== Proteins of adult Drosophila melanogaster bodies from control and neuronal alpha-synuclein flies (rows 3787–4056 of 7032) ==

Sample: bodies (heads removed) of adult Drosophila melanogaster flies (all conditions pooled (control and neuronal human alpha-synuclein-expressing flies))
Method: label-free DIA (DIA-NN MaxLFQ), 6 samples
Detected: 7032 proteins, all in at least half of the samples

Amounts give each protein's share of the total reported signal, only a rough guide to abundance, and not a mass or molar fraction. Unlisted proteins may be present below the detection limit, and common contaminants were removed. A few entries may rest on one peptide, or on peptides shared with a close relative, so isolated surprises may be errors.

symbol	name	abundance (ppm)
Polr2A	DNA-directed RNA polymerase II subunit RPB1	15
Cg17746	protein-serine/threonine phosphatase	15
CG17014	LD01461p	15
Ubc87F	CG9602 protein	15
DS05899.7	Uncharacterized protein, isoform B	15
Dmel\CG14391	FI08238p	15
Dmel\CG10208	RE64534p	15
Mal-B1	Maltase B1	14
Ocrl	Phosphoinositide 5-phosphatase	14
IA-2	IA-2 protein tyrosine phosphatase, isoform C	14
CG2811	Putative gamma-glutamylcyclotransferase CG2811	14
Wdr37	WD repeat-containing protein 37	14
Gpo2	Glycerol-3-phosphate dehydrogenase	14
Reps	GH06923p	14
Dmel\CG9171	RE67001p	14
stj	Straightjacket, isoform C	14
Su(var)2-HP2	Su(Var)2-HP2, isoform A	14
LUBEL	E3 ubiquitin-protein ligase lubel	14
Dph2	2-(3-amino-3-carboxypropyl)histidine synthase subunit 2	14
Elp2	Elongator complex protein 2	14
Dhc62B	Dynein heavy chain at 62B	14
Gprk1	G protein-coupled receptor kinase 1	14
Gli	FI18641p1	14
Tdrd3	Tudor domain-containing protein 3	14
STUB1	Carboxy terminus of Hsp70-interacting protein	14
Bulli	Regulator of MON1-CCZ1 complex	14
Dmel\CG15459	Uncharacterized protein	14
anon-WO0242455.53	Uncharacterized protein, isoform D	14
Slik	Sterile20-like kinase, isoform B	14
CG14729	RNA helicase aquarius	14
Dmel\CG4907	GPI ethanolamine phosphate transferase 1	14
neat	LD38576p	14
dco	Discs overgrown protein kinase	14
Cypl	Peptidyl-prolyl cis-trans isomerase	14
Dmel\CG5080	LD34147p	14
Cyp6d2	Probable cytochrome P450 6d2	14
Atg7	Ubiquitin-like modifier-activating enzyme ATG7	14
CSN7	COP9 signalosome complex subunit 7	14
mRpL21	Mitochondrial ribosomal protein L21, isoform A	14
CG31460	Protein KRTCAP2 homolog	14
BcDNA:GH18955	GH18955p	14
Caper	Caper, isoform A	14
ND-24L	AT21479p	14
Rpt6R	Regulatory particle triple-A ATPase 6-related	14
PIG-M	GPI mannosyltransferase 1	14
Mhcl	Myosin heavy chain-like, isoform B	14
Dmel\CG5758	FI05614p	14
Cyp6a22	Cytochrome P450 6a22	14
anon-WO0140519.186	GPI ethanolamine phosphate transferase 1	14
hfp	Poly(U)-binding-splicing factor hfp	14
dor	Vacuolar protein sorting-associated protein 18 homolog	14
Mpv17	Mitochondrial inner membrane protein Mpv17	14
cg7903	Uncharacterized protein, isoform A	14
Cyp9f3	Cytochrome P450 9f3	14
Dmel\CG14196	IP13170p	14
Dmel\CG18324	Uncharacterized protein, isoform B	14
Dmel\CG6231	FI18650p1	14
Dmel\CG12024	GH08896p	14
spag	RNA polymerase II-associated protein 3	14
Dmel\CG12909	CG12909 protein	14
Dhx15	ATP-dependent RNA helicase DHX15 homolog	14
Dmel\CG11828	P4Hc domain-containing protein	14
KrT95D	Krueppel target at 95D, isoform A	14
Dmtn	Dementin, isoform H	14
Zpr1	Zinc finger protein ZPR1	14
CG3996	TBC1 domain family member 30	14
tud	Protein tudor	14
eIF2Bbeta	EG:100G10.3 protein	14
RpL24-like	Probable ribosome biogenesis protein RLP24	14
ABCG1	SD03967p	14
out	BcDNA.LD28120	14
Fpgs	Folylpolyglutamate synthase	14
zye	Zye	14
Zip99C	Zinc transporter ZIP13 homolog	14
CG7886	Protein Cep78 homolog	14
Cul4	Cullin 4, isoform A	14
Ca-alpha1D	Voltage-dependent calcium channel type D subunit alpha-1	14
CASK	Peripheral plasma membrane protein CASK	14
PIG-K	Putative GPI-anchor transamidase	14
eIF4G2	Eukaryotic translation initiation factor 4G2, isoform A	14
stw	Straw, isoform G	14
CG3062	Protein Flattop homolog	14
Dmel\CG15533	Sphingomyelin phosphodiesterase	14
Pvf3	FI06402p	14
Dmel\CG12111	AT17652p	14
Dmel\CG5276	CG5276 protein	14
ClC-c	Chloride channel protein	14
Dmel\CG14540	Protein tweety homolog	14
cg6961	LD35981p	14
Dmel\CG34215	GEO11311p1	14
Dmel\CG3706	EG:BACR7A4.20 protein	14
anon-WO0140519.208	LD45181p	14
mdcds_8484	Serine/threonine-protein kinase 11-interacting protein	14
Moca-cyp	Moca-cyp, isoform A	14
qsm	GH08941p	14
stmA	Protein EFR3 homolog cmp44E	14
Dmel\CG7806	LD42916p	14
l(3)mbn	Protein lethal(3)malignant blood neoplasm 1	14
Tgt	Queuine tRNA-ribosyltransferase catalytic subunit	14
Dmel\CG5265	Carn_acyltransf domain-containing protein	14
Eip63E	Ecdysone-induced protein 63E, isoform N	14
Ance-5	Angiotensin-converting enzyme	14
CG17401	Uncharacterized protein, isoform A	14
Hsc20	Heat shock protein cognate 20	14
XRCC1	FI04011p	14
Dmel\CG14120	DNA/RNA non-specific endonuclease domain-containing protein	14
Dmel\CG42488	Transmembrane protein 141	14
Tsp74F	Tetraspanin	14
trio	Trio, isoform A	14
BcDNA:RE20991	Galectin	14
Dmel\CG18528	RE57978p	14
pths	ATP-dependent RNA helicase DDX47	14
Dmel\CG6310	AT03632p	14
Dmel\CG42788	Uncharacterized protein, isoform B	14
Dmel\CG8560	GH20109p	14
Vps16A	Vacuolar protein sorting-associated protein 16 homolog	14
Dmel\CG9570	AT16669p	14
Vps36	Vacuolar protein-sorting-associated protein 36	14
Ddx1	ATP-dependent RNA helicase Ddx1	14
Dmel\CG15408	MFS domain-containing protein	14
pelo	Protein pelota	14
Nrx-1	Neurexin 1, isoform F	14
zetaCOP	Coatomer subunit zeta	14
CG9288	COX assembly mitochondrial protein	14
Dmel\CG8034	Uncharacterized protein, isoform A	13
Dmel\CG13793	Transporter	13
Dmel\CG6125	Uncharacterized protein, isoform A	13
Dm_2L:23546	Uncharacterized protein, isoform E	13
Ubc7	Ubiquitin-conjugating enzyme E2 G2	13
Ostm1	GH26007p	13
Dmel\CG11679	GM02445p	13
CT19307	NAD(+) kinase	13
Dmel\CG2187	Uncharacterized protein D3-100EF	13
Dmel\CG34327	FI17379p1	13
sau	Golgi phosphoprotein 3 homolog sauron	13
Dmel\CG15177	AT17667p	13
Trpml	SD02261p	13
Gyf	GIGYF family protein Gyf	13
Hyccin	GH21176p	13
Dmel\CG10376	SD03870p	13
Dmel\CG2794	PfkB domain-containing protein	13
fus	RNA-binding protein fusilli	13
Rab21	Ras-related protein Rab-21	13
bark	Protein bark beetle	13
Oatp33Eb	Organic anion transporting polypeptide 33Eb	13
Cyp4d8	Cytochrome P450 4d8	13
Dmel\CG4462	IP21853p	13
dctr9	TPR_REGION domain-containing protein	13
htt	Huntingtin, isoform A	13
wap	DDB1- and CUL4-associated factor 7	13
Dmel\CG9961	Phosphoglycerate kinase	13
CG8446-RE	FI15274p1	13
Dmel\CG9643	Protein-lysine N-methyltransferase CG9643	13
Dmel\CG4593	Coiled-coil domain-containing protein 25	13
cg12129	LD21545p	13
CdGAPr	GTPase-activating protein CdGAPr	13
CG31722	Voltage-dependent anion-selective channel	13
Dmel\CG43235	MIP05965p	13
BcDNA:RE30346	Uncharacterized protein, isoform C	13
Uba3	Nedd8-activating enzyme E1 catalytic subunit	13
BcDNA:RH34302	GEO09602p1	13
lbm	Protein late bloomer	13
BG:DS03323.1	Protein strawberry notch homolog 1	13
Upf1	Regulator of nonsense transcripts 1 homolog	13
Pgant6	N-acetylgalactosaminyltransferase 6	13
alpha-Cat	Catenin alpha	13
Gba1b	Glucosylceramidase	13
Der-1	Derlin-1	13
fry	Protein furry	13
Targ1	ADP-ribose glycohydrolase OARD1	13
PH4alphaNE2	Procollagen-proline 4-dioxygenase	13
Dmel\CG8060	BTB domain-containing protein	13
CG1827	Putative N(4)-(beta-N-acetylglucosaminyl)-L-asparaginase CG1827	13
wmd	Serine-threonine kinase receptor-associated protein	13
Ar7	FI19917p1	13
Dmel\CG3505	CLIP domain-containing serine protease	13
Ork1	Open rectifier potassium channel protein 1	13
JYalpha	Sodium/potassium-transporting ATPase subunit alpha	13
eIF4H2	Eukaryotic translation initiation factor 4H2, isoform A	13
Exo70	Exocyst complex component 7	13
Prestin	FI18412p1	13
EDTP	Egg-derived tyrosine phosphatase, isoform C	13
Dmel\CG4306	Gamma-glutamylcyclotransferase	13
enc	Protein encore	13
Tmx3	LD24073p	13
Dmel\CG11883	Uncharacterized protein, isoform C	13
SLC5A11	GH19970p	13
Dmel\CG13124	LP20791p	13
antdh	Antdh	13
alpha-Est4	Alpha-Esterase-4	13
Rtf1	RNA polymerase-associated protein Rtf1	13
CG4951	Uncharacterized protein CG4951	13
Doa	Serine/threonine-protein kinase Doa	13
Mmp1	Matrix metalloproteinase 1, isoform C	13
Dmel\CG14411	FI17948p1	13
Dmel\CG42818	Uncharacterized protein	13
Ufd4	E3 ubiquitin-protein ligase Ufd4	13
Tap42	LD07294p	13
BcDNA:RH62928	Lysozyme	13
Dmel\CG12123	GH02722p	13
mRpL40	Mitochondrial ribosomal protein L40	13
Spt-I	Serine palmitoyltransferase 1	13
Dmel\CG14823	Lysozyme	13
Dmel\CG6652	GH21622p	13
Cyp40	Cyclophilin 40, isoform A	13
Dph5	Diphthine methyl ester synthase	13
stol	Stolid, isoform H	13
Muc11A	Mucin 11A	13
Dmel\CG32640	J domain-containing protein	13
Dmel\CG46298	Uncharacterized protein, isoform A	13
Usp16-45	Ubiquitin carboxyl-terminal hydrolase 16/45	13
CG5033	Ribosome biogenesis protein BOP1 homolog	13
BcDNA:AT11334	AT11334p	13
mRpL43	Mitochondrial ribosomal protein L43	13
Suv3	ATP-dependent RNA helicase SUV3 homolog, mitochondrial	13
LManIV	Alpha-mannosidase	13
Dmel\CG7878	RNA helicase	13
Hat1	Histone acetyltransferase type B catalytic subunit	13
Gas8	Dynein regulatory complex subunit 4	13
GatB	Glutamyl-tRNA(Gln) amidotransferase subunit B, mitochondrial	13
lut	AT20942p	13
Dp	Transcription factor Dp	13
Dmel\CG14130	IP06473p	13
CG6724	Ribosome biogenesis protein WDR12 homolog	13
Ube4A	Ubiquitin conjugation factor E4 A	13
Adf1	Transcription factor Adf-1	13
Dhfr	Dihydrofolate reductase	13
Dmel\CG9684	Veneno	13
Slc25A46a	GH15472p	13
Ptpmeg	Tyrosine-protein phosphatase	13
Sec8	Exocyst complex component 4	13
Dmel\CG6013	GH10002p	13
CG18661	UPF0585 protein CG18661	13
Fatp2	Fatty acid transport protein 2, isoform D	13
Gnf1	Replication factor C subunit 1	13
Trxr2	Thioredoxin reductase 2, mitochondrial	13
GstE5	Glutathione S transferase E5	13
d3635	2',5'-phosphodiesterase 12	13
anon-EST:fe1H12	LD31969p	13
Prp6	PRP6 homolog	13
unmet	Carnosine N-methyltransferase unmet	13
Myo28B1	Myosin 28B1, isoform B	13
Tango4	Pleiotropic regulator 1	13
CG14538	Uncharacterized protein, isoform D	13
par-6	LD29223p	13
Nup93-1	Nuclear pore complex protein Nup93-1	13
sp3	Spermathreecae, isoform F	13
TwdlT	LP07342p	13
BcDNA:GH07466	Uncharacterized protein, isoform D	13
Dmel\CG30392	Uncharacterized protein, isoform A	13
Nup188	Nucleoporin Nup188	13
Srrm1	Serine/arginine repetitive matrix protein 1	13
dia	Protein diaphanous	12
CG32920	RE23139p1	12
lincRNA.224	Prolyl endopeptidase	12
mTor	Serine/threonine-protein kinase mTor	12
DCX-EMAP	Echinoderm microtubule-associated protein-like CG42247	12
Pex11c	Peroxin 11c, isoform B	12
Bfc	Transcriptional cofactor Bfc	12
Snx21	LD12265p	12
Myo10A	Myosin 10A, isoform D	12
Dmel\CG10031	BPTI/Kunitz inhibitor domain-containing protein	12
Pdk1	3-phosphoinositide-dependent protein kinase 1	12
ChAT	Choline O-acetyltransferase	12
Dmel\CG17260	LD44813p	12
fs(1)h	Homeotic protein female sterile	12
WASp	RE12101p	12
Dmel\CG2701	EG:95B7.9 protein	12
Trs23	Trafficking protein particle complex subunit	12
Nup75	Nuclear pore complex protein Nup75	12